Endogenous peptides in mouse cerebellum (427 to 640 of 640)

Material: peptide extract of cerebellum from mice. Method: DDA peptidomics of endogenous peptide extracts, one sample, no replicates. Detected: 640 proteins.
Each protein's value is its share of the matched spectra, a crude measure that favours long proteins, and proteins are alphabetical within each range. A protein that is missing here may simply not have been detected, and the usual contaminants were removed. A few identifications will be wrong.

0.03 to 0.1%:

| gene | accession | description |
| --- | --- | --- |
| Aarsd1 | Q3THG9 | Alanyl-tRNA editing protein Aarsd1 |
| Abhd18 | Q8C1A9 | Protein ABHD18 |
| Acaa2 | Q8BWT1 | 3-ketoacyl-CoA thiolase, mitochondrial |
| Acads | Q07417 | Short-chain specific acyl-CoA dehydrogenase, mitochondrial |
| Actg1 | P63260 | Actin, cytoplasmic 2 |
| Actn4 | P57780 | Alpha-actinin-4 |
| Adam10 | O35598 | Disintegrin and metalloproteinase domain-containing protein 10 |
| Adarb1 | Q91ZS8 | Double-stranded RNA-specific editase 1 |
| Aif1l | Q9EQX4 | Allograft inflammatory factor 1-like |
| Ap1g1 | P22892 | AP-1 complex subunit gamma-1 |
| Aplp1 | Q03157 | Amyloid beta precursor like protein 1 |
| Arhgef33 | Q8BW86 | Rho guanine nucleotide exchange factor 33 |
| Arpc4 | P59999 | Actin-related protein 2/3 complex subunit 4 |
| Arpp19 | P56212 | cAMP-regulated phosphoprotein 19 |
| Arsb | P50429 | Arylsulfatase B |
| Atl1 | Q8BH66 | Atlastin-1 |
| Atp1a2 | Q6PIE5 | Sodium/potassium-transporting ATPase subunit alpha-2 |
| Atp2b1 | G5E829 | Plasma membrane calcium-transporting ATPase 1 |
| Atp2b3 | Q0VF55 | Calcium-transporting ATPase |
| Atp5mf | P56135 | ATP synthase F(0) complex subunit f, mitochondrial |
| Atp5mg | Q9CPQ8 | ATP synthase F(0) complex subunit g, mitochondrial |
| Atp6v1e1 | P50518 | V-type proton ATPase subunit E 1 |
| B2m | P01887 | Beta-2-microglobulin |
| Bzw1 | Q9CQC6 | eIF5-mimic protein 2 |
| C1qtnf5 | Q8K479 | Complement C1q tumor necrosis factor-related protein 5 |
| Calb1 | P12658 | Calbindin |
| Calca | Q99JA0 | Calcitonin gene-related peptide 1 |
| Capns1 | O88456 | Calpain small subunit 1 |
| Cd200 | O54901 | OX-2 membrane glycoprotein |
| Cdc26 | Q99JP4 | Anaphase-promoting complex subunit CDC26 |
| Cdc42ep1 | Q91W92 | Cdc42 effector protein 1 |
| Clpb | Q60649 | Mitochondrial disaggregase |
| Clta | O08585 | Clathrin light chain A |
| Clu | Q06890 | Clusterin |
| Clybl | Q8R4N0 | Citramalyl-CoA lyase, mitochondrial |
| Coq6 | Q8R1S0 | Ubiquinone biosynthesis monooxygenase COQ6, mitochondrial |
| Coq9 | Q8K1Z0 | Ubiquinone biosynthesis protein COQ9, mitochondrial |
| Cpd | O89001 | Carboxypeptidase D |
| Cpne1 | Q8C166 | Copine-1 |
| Cpt1a | P97742 | Carnitine O-palmitoyltransferase 1, liver isoform |
| Csde1 | Q91W50 | Cold shock domain-containing protein E1 |
| Csnk1e | Q9JMK2 | Casein kinase I isoform epsilon |
| Cst3 | P21460 | Cystatin-C |
| Cstb | Q62426 | Cystatin-B |
| Ctsa | P16675 | Lysosomal protective protein |
| Cul2 | Q9D4H8 | Cullin-2 |
| Cwc27 | Q3TKY6 | Spliceosome-associated protein CWC27 homolog |
| Dcps | Q9DAR7 | m7GpppX diphosphatase |
| Dctn1 | O08788 | Dynactin subunit 1 |
| Ddx42 | Q810A7 | ATP-dependent RNA helicase DDX42 |
| Ddx55 | Q6ZPL9 | ATP-dependent RNA helicase DDX55 |
| Dek | Q7TNV0 | Protein DEK |
| Diras2 | Q5PR73 | GTP-binding protein Di-Ras2 |
| Dlgap4 | B1AZP2 | Disks large-associated protein 4 |
| Dnajb11 | Q99KV1 | DnaJ homolog subfamily B member 11 |
| Dnajc3 | Q91YW3 | DnaJ homolog subfamily C member 3 |
| Dnlz | Q9D113 | DNL-type zinc finger protein |
| Dnpep | Q9Z2W0 | Aspartyl aminopeptidase |
| Dpp7 | Q9ET22 | Dipeptidyl peptidase 2 |
| Dpysl4 | O35098 | Dihydropyrimidinase-related protein 4 |
| Ecsit | Q9QZH6 | Evolutionarily conserved signaling intermediate in Toll pathway, mitochondrial |
| Eef1a1 | P10126 | Elongation factor 1-alpha 1 |
| Eif1b | Q9CXU9 | Eukaryotic translation initiation factor 1b |
| Eif2s3x | Q9Z0N1 | Eukaryotic translation initiation factor 2 subunit 3, X-linked |
| Eif3a | P23116 | Eukaryotic translation initiation factor 3 subunit A |
| Eif4g1 | Q6NZJ6 | Eukaryotic translation initiation factor 4 gamma 1 |
| Eno3 | P21550 | Beta-enolase |
| Fabp3 | P11404 | Fatty acid-binding protein, heart |
| Fabp5 | Q05816 | Fatty acid-binding protein 5 |
| Farsa | Q8C0C7 | Phenylalanine--tRNA ligase alpha subunit |
| Fis1 | Q9CQ92 | Mitochondrial fission 1 protein |
| Fn3k | Q9ER35 | Fructosamine-3-kinase |
| Fuom | Q8R2K1 | Fucose mutarotase |
| Fzd1 | O70421 | Frizzled-1 |
| Galnt16 | Q9JJ61 | Polypeptide N-acetylgalactosaminyltransferase 16 |
| Ganab | Q8BHN3 | Neutral alpha-glucosidase AB |
| Gatd3 | Q9D172 | Glutamine amidotransferase-like class 1 domain-containing protein 3, mitochondrial |
| Glrx5 | Q80Y14 | Glutaredoxin-related protein 5, mitochondrial |
| Gm49601 | A0A338P6R8 | Septin |
| Gnao1 | P18872 | Guanine nucleotide-binding protein G(o) subunit alpha |
| Gng2 | P63213 | Guanine nucleotide-binding protein G(I)/G(S)/G(O) subunit gamma-2 |
| Gng3 | P63216 | Guanine nucleotide-binding protein G(I)/G(S)/G(O) subunit gamma-3 |
| Gpd1 | P13707 | Glycerol-3-phosphate dehydrogenase [NAD(+)], cytoplasmic |
| Grm1 | P97772 | Metabotropic glutamate receptor 1 |
| Grp | Q8R1I2 | Gastrin-releasing peptide |
| H1-4 | P43274 | Histone H1.4 |
| H1-5 | P43276 | Histone H1.5 |
| H2az1 | P0C0S6 | Histone H2A.Z |
| H2bc18 | Q64525 | Histone H2B type 2-B |
| Hadha | Q8BMS1 | Trifunctional enzyme subunit alpha, mitochondrial |
| Hars1 | Q61035 | Histidine--tRNA ligase, cytoplasmic |
| Hdgf | P51859 | Hepatoma-derived growth factor |
| Hibadh | Q99L13 | 3-hydroxyisobutyrate dehydrogenase, mitochondrial |
| Hnrnpa2b1 | O88569 | Heterogeneous nuclear ribonucleoproteins A2/B1 |
| Hnrnph2 | P70333 | Heterogeneous nuclear ribonucleoprotein H2 |
| Hnrnph3 | D3Z3N4 | Heterogeneous nuclear ribonucleoprotein H3 |
| Homer3 | Q99JP6 | Homer protein homolog 3 |
| Hsp90ab1 | P11499 | Heat shock protein HSP 90-beta |
| Hyou1 | Q9JKR6 | Hypoxia up-regulated protein 1 |
| Ilf3 | Q9Z1X4 | Interleukin enhancer-binding factor 3 |
| Ipo7 | Q9EPL8 | Importin-7 |
| Iqsec2 | Q5DU25 | IQ motif and SEC7 domain-containing protein 2 |
| Isy1 | Q69ZQ2 | Pre-mRNA-splicing factor ISY1 homolog |
| Khdrbs1 | Q60749 | KH domain-containing, RNA-binding, signal transduction-associated protein 1 |
| Lars2 | Q8VDC0 | Probable leucine--tRNA ligase, mitochondrial |
| Ldha | P06151 | L-lactate dehydrogenase A chain |
| Lpgat1 | Q91YX5 | Acyl-CoA:lysophosphatidylglycerol acyltransferase 1 |
| Luzp2 | Q8BGY3 | Leucine zipper protein 2 |
| Lyrm2 | Q8R033 | LYR motif-containing protein 2 |
| Map1b | P14873 | Microtubule-associated protein 1B |
| Mapk1ip1 | Q9D7G9 | MAPK-interacting and spindle-stabilizing protein |
| Mapre3 | Q6PER3 | Microtubule-associated protein RP/EB family member 3 |
| Mdh1 | P14152 | Malate dehydrogenase, cytoplasmic |
| Mllt11 | P97783 | Protein AF1q |
| Mog | Q61885 | Myelin-oligodendrocyte glycoprotein |
| Mpc1 | P63030 | Mitochondrial pyruvate carrier 1 |
| Mpc2 | Q9D023 | Mitochondrial pyruvate carrier 2 |
| Mrc1 | Q61830 | Macrophage mannose receptor 1 |
| Mrpl11 | Q9CQF0 | Large ribosomal subunit protein uL11m |
| Mrpl52 | Q9D0Y8 | Large ribosomal subunit protein mL52 |
| Mta2 | Q9R190 | Metastasis-associated protein MTA2 |
| Mtpn | P62774 | Myotrophin |
| Myh9 | Q8VDD5 | Myosin-9 |
| Nap1l4 | Q78ZA7 | Nucleosome assembly protein 1-like 4 |
| Napa | Q9DB05 | Alpha-soluble NSF attachment protein |
| Ncoa5 | Q91W39 | Nuclear receptor coactivator 5 |
| Ndufa1 | O35683 | NADH dehydrogenase [ubiquinone] 1 alpha subcomplex subunit 1 |
| Ndufa10 | Q99LC3 | NADH dehydrogenase [ubiquinone] 1 alpha subcomplex subunit 10, mitochondrial |
| Ndufa13 | Q9ERS2 | NADH dehydrogenase [ubiquinone] 1 alpha subcomplex subunit 13 |
| Ndufa2 | Q9CQ75 | NADH dehydrogenase [ubiquinone] 1 alpha subcomplex subunit 2 |
| Ndufb3 | Q9CQZ6 | NADH dehydrogenase [ubiquinone] 1 beta subcomplex subunit 3 |
| Ndufb7 | Q9CR61 | NADH dehydrogenase [ubiquinone] 1 beta subcomplex subunit 7 |
| Ndufv2 | Q9D6J6 | NADH dehydrogenase [ubiquinone] flavoprotein 2, mitochondrial |
| Npff | Q9WVA8 | Pro-FMRFamide-related neuropeptide FF |
| Npm1 | Q61937 | Nucleophosmin |
| Nptxr | Q99J85 | Neuronal pentraxin receptor |
| Nts | Q9D3P9 | Neurotensin/neuromedin N |
| Pak4 | Q8BTW9 | Serine/threonine-protein kinase PAK 4 |
| Park7 | Q99LX0 | Parkinson disease protein 7 homolog |
| Pclo | Q9QYX7 | Protein piccolo |
| Pcp4 | P63054 | Calmodulin regulator protein PCP4 |
| Pcyox1l | Q8C7K6 | Prenylcysteine oxidase 1-like |
| Pebp1 | P70296 | Phosphatidylethanolamine-binding protein 1 |
| Phb2 | O35129 | Prohibitin-2 |
| Phykpl | Q8R1K4 | 5-phosphohydroxy-L-lysine phospho-lyase |
| Pld3 | O35405 | 5'-3' exonuclease PLD3 |
| Pm20d2 | A3KG59 | Xaa-Arg dipeptidase |
| Polr3d | Q91WD1 | DNA-directed RNA polymerase III subunit RPC4 |
| Ppia | P17742 | Peptidyl-prolyl cis-trans isomerase A |
| Ppid | Q9CR16 | Peptidyl-prolyl cis-trans isomerase D |
| Ppp1cb | P62141 | Serine/threonine-protein phosphatase PP1-beta catalytic subunit |
| Ppp1r1a | Q9ERT9 | Protein phosphatase 1 regulatory subunit 1A |
| Ppp1r2 | Q9DCL8 | Protein phosphatase inhibitor 2 |
| Psat1 | Q99K85 | Phosphoserine aminotransferase |
| Psmd5 | Q8BJY1 | 26S proteasome non-ATPase regulatory subunit 5 |
| Ptgds | O09114 | Prostaglandin-H2 D-isomerase |
| Ptma | P26350 | Prothymosin alpha |
| Ptp4a1 | Q63739 | Protein tyrosine phosphatase type IVA 1 |
| Pura | P42669 | Transcriptional activator protein Pur-alpha |
| Qdpr | Q8BVI4 | Dihydropteridine reductase |
| Rad21 | Q61550 | Double-strand-break repair protein rad21 homolog |
| Rasa1 | E9PYG6 | Ras GTPase-activating protein 1 |
| Rogdi | Q3TDK6 | Protein rogdi homolog |
| Rpl13 | P47963 | Large ribosomal subunit protein eL13 |
| Rpl18a | P62717 | Large ribosomal subunit protein eL20 |
| Rpl21 | O09167 | Large ribosomal subunit protein eL21 |
| Rpl23a | P62751 | Large ribosomal subunit protein uL23 |
| Rpl3 | P27659 | Large ribosomal subunit protein uL3 |
| Rpl37a | P61514 | Large ribosomal subunit protein eL43 |
| Rps11 | P62281 | Small ribosomal subunit protein uS17 |
| Rps17 | P63276 | Small ribosomal subunit protein eS17 |
| Rps24 | P62849 | Small ribosomal subunit protein eS24 |
| Rps3 | P62908 | Small ribosomal subunit protein uS3 |
| Rps7 | P62082 | Small ribosomal subunit protein eS7 |
| Sars1 | P26638 | Serine--tRNA ligase, cytoplasmic |
| Sdcbp | O08992 | Syntenin-1 |
| Sec11c | Q9D8V7 | Signal peptidase complex catalytic subunit SEC11C |
| Septin2 | P42208 | Septin-2 |
| Serpinb9 | O08797 | Leukocyte elastase inhibitor |
| Slc25a18 | Q9DB41 | Mitochondrial glutamate carrier 2 |
| Slc25a51 | Q5HZI9 | Mitochondrial nicotinamide adenine dinucleotide transporter SLC25A51 |
| Slc2a1 | P17809 | Solute carrier family 2, facilitated glucose transporter member 1 |
| Slc35e1 | Q8CD26 | Solute carrier family 35 member E1 |
| Slc7a11 | Q9WTR6 | Cystine/glutamate transporter |
| Snd1 | Q78PY7 | Staphylococcal nuclease domain-containing protein 1 |
| Snrnp40 | Q6PE01 | U5 small nuclear ribonucleoprotein 40 kDa protein |
| Snx3 | O70492 | Sorting nexin-3 |
| Spock1 | Q62288 | Testican-1 |
| Sptan1 | P16546 | Spectrin alpha chain, non-erythrocytic 1 |
| Sqor | Q9R112 | Sulfide:quinone oxidoreductase, mitochondrial |
| Srrm4 | Q8BKA3 | Serine/arginine repetitive matrix protein 4 |
| Svip | Q3UZP4 | Small VCP/p97-interacting protein |
| Syp | Q62277 | Synaptophysin |
| Tac3 | P55099 | Tachykinin-3 |
| Taco1 | Q8K0Z7 | Translational activator of cytochrome c oxidase 1 |
| Tbcd | Q8BYA0 | Tubulin-specific chaperone D |
| Tdrd7 | Q8K1H1 | Tudor domain-containing protein 7 |
| Tfam | P40630 | Transcription factor A, mitochondrial |
| Tmem192 | Q9CXT7 | Transmembrane protein 192 |
| Tomm40 | Q9QYA2 | Mitochondrial import receptor subunit TOM40 homolog |
| Tomm7 | Q9D173 | Mitochondrial import receptor subunit TOM7 homolog |
| Tpm3-rs7 | D3Z2H9 | Tropomyosin 3, related sequence 7 |
| Trappc1 | Q5NCF2 | Trafficking protein particle complex subunit 1 |
| Tsc2 | Q61037 | Tuberin |
| Ube2n | P61089 | Ubiquitin-conjugating enzyme E2 N |
| Ubr4 | A2AN08 | E3 ubiquitin-protein ligase UBR4 |
| Uqcc4 | Q6RUT7 | Ubiquinol-cytochrome c reductase complex assembly factor 4 |
| Usp15 | Q8R5H1 | Ubiquitin carboxyl-terminal hydrolase 15 |
| Usp8 | Q80U87 | Ubiquitin carboxyl-terminal hydrolase 8 |
| Vars1 | Q9Z1Q9 | Valine--tRNA ligase |
| Vwa5a | Q99KC8 | von Willebrand factor A domain-containing protein 5A |
| Ypel5 | P62700 | Protein yippee-like 5 |
| Ywhag | P61982 | 14-3-3 protein gamma |
| Znf346 | Q9R0B7 | Zinc finger protein 346 |